## TG 18:2_30:1

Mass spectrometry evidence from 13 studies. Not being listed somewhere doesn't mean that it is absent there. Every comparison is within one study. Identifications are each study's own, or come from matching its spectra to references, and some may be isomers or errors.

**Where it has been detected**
- blood plasma (Homo sapiens) [4 studies]
- blood serum (Bos taurus) [1 study]
- blood serum (Homo sapiens) [1 study]
- umbilical cord blood plasma (Homo sapiens) [1 study]
- MCF-7 cells (Homo sapiens) [1 study]
- T-47D cells (Homo sapiens) [1 study]
- A549 cells (Homo sapiens) [1 study]
- blood plasma (Mus musculus) [1 study]
- liver (Mus musculus) [1 study]
- white adipose tissue (Myotis lucifugus) [1 study]

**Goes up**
- long-chain triglyceride ketogenic diet vs control diet, in plasma of mice bearing A375 human melanoma xenografts: 3.4x (n=11)
- LCT-MCT ketogenic diet vs control diet, in plasma of mice bearing A375 human melanoma xenografts: 3.1x (n=10)
- long-chain triglyceride ketogenic diet vs control diet, in plasma of mice bearing WM3000 human melanoma xenografts: 8.7x (n=12)
- LCT-MCT ketogenic diet vs control diet, in plasma of mice bearing WM3000 human melanoma xenografts: 8.8x (n=12); this study has 2 more such comparisons
- TLR2 ligand (48 h) vs no ligand, both preloaded with acetylated LDL, in bone marrow-derived macrophages from male C57BL/6J mice: 2.2x (n=4)
- TLR3 ligand (48 h) vs no ligand, both preloaded with acetylated LDL, in bone marrow-derived macrophages from male C57BL/6J mice: 9.1x (n=4)
- TLR4 ligand (48 h) vs no ligand, both preloaded with acetylated LDL, in bone marrow-derived macrophages from male C57BL/6J mice: 52x (n=4)
- TLR7 ligand (48 h) vs no ligand, both preloaded with acetylated LDL, in bone marrow-derived macrophages from male C57BL/6J mice: 31x (n=4)
- TLR9 ligand (48 h) vs no ligand, both preloaded with acetylated LDL, in bone marrow-derived macrophages from male C57BL/6J mice: 4x (n=4)
- giredestrant (1 nM, 7 days) vs DMSO, in human MCF-7 breast cancer cells: 1.5x (n=4)
- giredestrant plus palbociclib (7 days) vs DMSO, in human MCF-7 breast cancer cells: 2.2x (n=4)

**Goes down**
- chronic 10% CCl4 vs olive oil control, in liver of adult male mice: 1.9x (n=6)